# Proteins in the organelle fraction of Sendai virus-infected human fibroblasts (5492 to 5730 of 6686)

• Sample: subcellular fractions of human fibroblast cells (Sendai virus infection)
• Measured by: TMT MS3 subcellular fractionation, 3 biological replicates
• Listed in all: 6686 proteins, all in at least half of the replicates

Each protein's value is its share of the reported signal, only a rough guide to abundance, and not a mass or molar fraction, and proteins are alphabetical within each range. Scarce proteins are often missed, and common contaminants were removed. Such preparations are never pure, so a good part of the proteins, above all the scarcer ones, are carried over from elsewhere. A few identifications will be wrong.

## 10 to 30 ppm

| gene | description |
| --- | --- |
| ADAT1 | tRNA-specific adenosine deaminase 1 |
| ADISSP | Adipose-secreted signaling protein |
| AFF3 | AF4/FMR2 family member 3 |
| AJUBA | LIM domain-containing protein ajuba |
| AKT1S1 | Proline-rich AKT1 substrate 1 |
| ALG13 | UDP-N-acetylglucosamine transferase subunit ALG13 |
| ANAPC16 | Anaphase-promoting complex subunit 16 |
| ANKRD11 | Ankyrin repeat domain-containing protein 11 |
| ANTKMT | Adenine nucleotide translocase lysine N-methyltransferase |
| APBA1 | Amyloid-beta A4 precursor protein-binding family A member 1 |
| APOO | MICOS complex subunit MIC26 |
| ARB2A | Cotranscriptional regulator ARB2A |
| ARID2 | AT-rich interactive domain-containing protein 2 |
| ARL6IP4 | ADP-ribosylation factor-like protein 6-interacting protein 4 |
| ARSK | Arylsulfatase K |
| ATG101 | Autophagy-related protein 101 |
| ATG13 | Autophagy-related protein 13 |
| ATP5F1E | ATP synthase F(1) complex subunit epsilon, mitochondrial |
| ATP8B2 | Phospholipid-transporting ATPase ID |
| B3GALT6 | Beta-1,3-galactosyltransferase 6 |
| BAP1 | Ubiquitin carboxyl-terminal hydrolase BAP1 |
| BARD1 | BRCA1-associated RING domain protein 1 |
| BBC3 | Bcl-2-binding component 3, isoforms 1/2 |
| BDH1 | D-beta-hydroxybutyrate dehydrogenase, mitochondrial |
| BDH2 | Dehydrogenase/reductase SDR family member 6 |
| BLM | RecQ-like DNA helicase BLM |
| BMPR2 | Bone morphogenetic protein receptor type-2 |
| BRD2 | Bromodomain-containing protein 2 |
| BRD8 | Bromodomain-containing protein 8 |
| C2CD2L | Phospholipid transfer protein C2CD2L |
| CASP8 | Caspase-8 |
| CBX8 | Chromobox protein homolog 8 |
| CCDC127 | Coiled-coil domain-containing protein 127 |
| CCDC43 | Coiled-coil domain-containing protein 43 |
| CCDC71L | Coiled-coil domain-containing protein 71L |
| CCDC97 | Coiled-coil domain-containing protein 97 |
| CCNT1 | Cyclin-T1 |
| CCNY | Cyclin-Y |
| CDC25C | M-phase inducer phosphatase 3 |
| CDC42EP2 | Cdc42 effector protein 2 |
| CDC7 | Cell division cycle 7-related protein kinase |
| CDCA5 | Sororin |
| CDCA7L | Cell division cycle-associated 7-like protein |
| CENPI | Centromere protein I |
| CHCHD6 | MICOS complex subunit MIC25 |
| CHEK2 | Serine/threonine-protein kinase Chk2 |
| CHM | Rab proteins geranylgeranyltransferase component A 1 |
| CHMP4A | Charged multivesicular body protein 4a |
| CHTOP | Chromatin target of PRMT1 protein |
| CLDND1 | Claudin domain-containing protein 1 |
| CMIP | C-Maf-inducing protein |
| COX18 | Cytochrome c oxidase assembly protein COX18, mitochondrial |
| COX6A1 | Cytochrome c oxidase subunit 6A1, mitochondrial |
| CUEDC1 | CUE domain-containing protein 1 |
| CYBC1 | Cytochrome b-245 chaperone 1 |
| DCAF16 | DDB1- and CUL4-associated factor 16 |
| DEPDC5 | GATOR1 complex protein DEPDC5 |
| DERPC | Decreased expression in renal and prostate cancer protein |
| DHX32 | Putative pre-mRNA-splicing factor ATP-dependent RNA helicase DHX32 |
| DNAH10 | Dynein axonemal heavy chain 10 |
| DNAJC15 | DnaJ homolog subfamily C member 15 |
| DOHH | Deoxyhypusine hydroxylase |
| DPH2 | 2-(3-amino-3-carboxypropyl)histidine synthase subunit 2 |
| DSN1 | Kinetochore-associated protein DSN1 homolog |
| DVL3 | Segment polarity protein dishevelled homolog DVL-3 |
| DYM | Dymeclin |
| EBAG9 | Receptor-binding cancer antigen expressed on SiSo cells |
| EFS | Embryonal Fyn-associated substrate |
| ELAVL4 | ELAV-like protein 4 |
| ELOVL5 | Very long chain fatty acid elongase 5 |
| EMSY | BRCA2-interacting transcriptional repressor EMSY |
| ERCC5 | DNA excision repair protein ERCC-5 |
| F10 | Coagulation factor X |
| FAM76B | Protein FAM76B |
| FBLN7 | Fibulin-7 |
| FEZ2 | Fasciculation and elongation protein zeta-2 |
| FHIP2B | FHF complex subunit HOOK-interacting protein 2B |
| FOSL1 | Fos-related antigen 1 |
| FRMD8 | FERM domain-containing protein 8 |
| GCLC | Glutamate--cysteine ligase catalytic subunit |
| GDE1 | Glycerophosphodiester phosphodiesterase 1 |
| GGA2 | ADP-ribosylation factor-binding protein GGA2 |
| GGA3 | ADP-ribosylation factor-binding protein GGA3 |
| GID8 | Glucose-induced degradation protein 8 homolog |
| GPAM | Glycerol-3-phosphate acyltransferase 1, mitochondrial |
| GPATCH11 | G patch domain-containing protein 11 |
| GPBP1L1 | Vasculin-like protein 1 |
| GPD1L | Glycerol-3-phosphate dehydrogenase 1-like protein |
| GPS2 | G protein pathway suppressor 2 |
| GRIK2 | Glutamate receptor ionotropic, kainate 2 |
| HAUS1 | HAUS augmin-like complex subunit 1 |
| HAUS2 | HAUS augmin-like complex subunit 2 |
| HERPUD1 | Homocysteine-responsive endoplasmic reticulum-resident ubiquitin-like domain member 1 protein |
| HEXIM1 | Protein HEXIM1 |
| HIKESHI | Protein Hikeshi |
| HIRA | Protein HIRA |
| HIRIP3 | HIRA-interacting protein 3 |
| HMGN4 | High mobility group nucleosome-binding domain-containing protein 4 |
| HMGN5 | High mobility group nucleosome-binding domain-containing protein 5 |
| HUS1 | Checkpoint protein HUS1 |
| IFITM3 | Interferon-induced transmembrane protein 3 |
| IFT22 | Intraflagellar transport protein 22 homolog |
| IGSF8 | Immunoglobulin superfamily member 8 |
| IL7R | Interleukin-7 receptor subunit alpha |
| IMP3 | U3 small nucleolar ribonucleoprotein protein IMP3 |
| INTS8 | Integrator complex subunit 8 |
| JUNB | Transcription factor JunB |
| KAZN | Kazrin |
| KBTBD2 | Kelch repeat and BTB domain-containing protein 2 |
| KEAP1 | Kelch-like ECH-associated protein 1 |
| KLHL7 | Kelch-like protein 7 |
| KNOP1 | Lysine-rich nucleolar protein 1 |
| LRRC42 | Leucine-rich repeat-containing protein 42 |
| LYST | Lysosomal-trafficking regulator |
| MAB21L1 | Putative nucleotidyltransferase MAB21L1 |
| MAEA | E3 ubiquitin-protein transferase MAEA |
| MAGED4 | Melanoma-associated antigen D4 |
| MAPK8IP3 | C-Jun-amino-terminal kinase-interacting protein 3 |
| MAPK9 | Mitogen-activated protein kinase 9 |
| MARK4 | MAP/microtubule affinity-regulating kinase 4 |
| MAU2 | MAU2 chromatid cohesion factor homolog |
| ME3 | NADP-dependent malic enzyme, mitochondrial |
| MEAF6 | Chromatin modification-related protein MEAF6 |
| MECP2 | Methyl-CpG-binding protein 2 |
| MED27 | Mediator of RNA polymerase II transcription subunit 27 |
| MED29 | Mediator of RNA polymerase II transcription subunit 29 |
| MED4 | Mediator of RNA polymerase II transcription subunit 4 |
| MFSD10 | Major facilitator superfamily domain-containing protein 10 |
| MFSD6 | Major facilitator superfamily domain-containing protein 6 |
| MGAT4B | Alpha-1,3-mannosyl-glycoprotein 4-beta-N-acetylglucosaminyltransferase B |
| MIEN1 | Migration and invasion enhancer 1 |
| MIER1 | Mesoderm induction early response protein 1 |
| MND1 | Meiotic nuclear division protein 1 homolog |
| MRPS18C | Small ribosomal subunit protein bS18m |
| MTNAP1 | Mitochondrial nucleoid-associated protein 1 |
| NADSYN1 | Glutamine-dependent NAD(+) synthetase |
| NDUFAF3 | NADH dehydrogenase [ubiquinone] 1 alpha subcomplex assembly factor 3 |
| NEMP1 | Nuclear envelope integral membrane protein 1 |
| NFIX | Nuclear factor 1 X-type |
| NFYC | Nuclear transcription factor Y subunit gamma |
| NSD1 | Histone-lysine N-methyltransferase, H3 lysine-36 specific |
| NT5C | 5'(3')-deoxyribonucleotidase, cytosolic type |
| NUDT16 | U8 snoRNA-decapping enzyme |
| NXT2 | NTF2-related export protein 2 |
| ORC5 | Origin recognition complex subunit 5 |
| P2RX4 | P2X purinoceptor 4 |
| PAAF1 | Proteasomal ATPase-associated factor 1 |
| PAMR1 | Inactive serine protease PAMR1 |
| PANK2 | Pantothenate kinase 2, mitochondrial |
| PCDHGA10 | Protocadherin gamma-A10 |
| PCGF2 | Polycomb group RING finger protein 2 |
| PCIF1 | mRNA (2'-O-methyladenosine-N(6)-)-methyltransferase |
| PHC2 | Polyhomeotic-like protein 2 |
| PHKB | Phosphorylase b kinase regulatory subunit beta |
| PIR | Pirin |
| PITHD1 | PITH domain-containing protein 1 |
| PITPNM1 | Membrane-associated phosphatidylinositol transfer protein 1 |
| PLEKHA4 | Pleckstrin homology domain-containing family A member 4 |
| PLXNA3 | Plexin-A3 |
| PNISR | Arginine/serine-rich protein PNISR |
| POLE3 | DNA polymerase epsilon subunit 3 |
| POLK | DNA polymerase kappa |
| POLR2G | DNA-directed RNA polymerase II subunit RPB7 |
| POLR3E | DNA-directed RNA polymerase III subunit RPC5 |
| PPP1R35 | Protein phosphatase 1 regulatory subunit 35 |
| PROCR | Endothelial protein C receptor |
| PRRX2 | Paired mesoderm homeobox protein 2 |
| PSME3IP1 | PSME3-interacting protein |
| PTBP2 | Polypyrimidine tract-binding protein 2 |
| PTPN21 | Tyrosine-protein phosphatase non-receptor type 21 |
| RAB3D | Ras-related protein Rab-3D |
| RBM23 | Probable RNA-binding protein 23 |
| RCAN1 | Calcipressin-1 |
| RNASEH2B | Ribonuclease H2 subunit B |
| RNF113A | E3 ubiquitin-protein ligase RNF113A |
| RPF1 | Ribosome production factor 1 |
| RPP40 | Ribonuclease P protein subunit p40 |
| RPRD1A | Regulation of nuclear pre-mRNA domain-containing protein 1A |
| RPRD1B | Regulation of nuclear pre-mRNA domain-containing protein 1B |
| RREB1 | Ras-responsive element-binding protein 1 |
| RSBN1 | Lysine-specific demethylase 9 |
| RSRC2 | Arginine/serine-rich coiled-coil protein 2 |
| SELENOK | Selenoprotein K |
| SELENON | Selenoprotein N |
| SEMA3B | Semaphorin-3B |
| SETD1A | Histone-lysine N-methyltransferase SETD1A |
| SGF29 | SAGA-associated factor 29 |
| SGIP1 | SH3-containing GRB2-like protein 3-interacting protein 1 |
| SH3BP5L | SH3 domain-binding protein 5-like |
| SHB | SH2 domain-containing adapter protein B |
| SIX4 | Homeobox protein SIX4 |
| SLC25A46 | Mitochondrial outer membrane protein SLC25A46 |
| SLIT3 | Slit homolog 3 protein |
| SMAD5 | Mothers against decapentaplegic homolog 5 |
| SNUPN | Snurportin-1 |
| SPHK1 | Sphingosine kinase 1 |
| SPTY2D1 | Protein SPT2 homolog |
| SRPX | Sushi repeat-containing protein SRPX |
| STK17A | Serine/threonine-protein kinase 17A |
| STK38L | Serine/threonine-protein kinase 38-like |
| SUV39H1 | Histone-lysine N-methyltransferase SUV39H1 |
| TBC1D1 | TBC1 domain family member 1 |
| TBCEL | Tubulin-specific chaperone cofactor E-like protein |
| TCHP | Trichoplein keratin filament-binding protein |
| TFDP1 | Transcription factor Dp-1 |
| TFE3 | Transcription factor E3 |
| THOC6 | THO complex subunit 6 |
| THOC7 | THO complex subunit 7 |
| TLK2 | Serine/threonine-protein kinase tousled-like 2 |
| TLR9 | Toll-like receptor 9 |
| TMED8 | Protein TMED8 |
| TMEM223 | Transmembrane protein 223 |
| TMEM63A | Mechanosensitive cation channel TMEM63A |
| TNFRSF10D | Tumor necrosis factor receptor superfamily member 10D |
| TOM1L1 | TOM1-like protein 1 |
| TONSL | Tonsoku-like protein |
| TPRKB | EKC/KEOPS complex subunit TPRKB |
| TRMT112 | Multifunctional methyltransferase subunit TRM112-like protein |
| TRMT61B | tRNA (adenine(58)-N(1))-methyltransferase, mitochondrial |
| TSEN34 | tRNA-splicing endonuclease subunit Sen34 |
| TSPYL4 | Testis-specific Y-encoded-like protein 4 |
| TTC7B | Tetratricopeptide repeat protein 7B |
| TUFT1 | Tuftelin |
| TUT1 | Speckle targeted PIP5K1A-regulated poly(A) polymerase |
| UBL4A | Ubiquitin-like protein 4A |
| ULBP2 | UL16-binding protein 2 |
| USP28 | Ubiquitin carboxyl-terminal hydrolase 28 |
| VPS13D | Intermembrane lipid transfer protein VPS13D |
| WDFY2 | WD repeat and FYVE domain-containing protein 2 |
| XIAP | E3 ubiquitin-protein ligase XIAP |
| ZFAND6 | AN1-type zinc finger protein 6 |
| ZFP36 | mRNA decay activator protein ZFP36 |
| ZGPAT | Zinc finger CCCH-type with G patch domain-containing protein |
| ZHX3 | Zinc fingers and homeoboxes protein 3 |
| ZNF512 | Zinc finger protein 512 |
| ZNF629 | Zinc finger protein 629 |
| ZNF800 | Zinc finger protein 800 |
| ZNF830 | Zinc finger protein 830 |
| ZYG11B | Protein zyg-11 homolog B |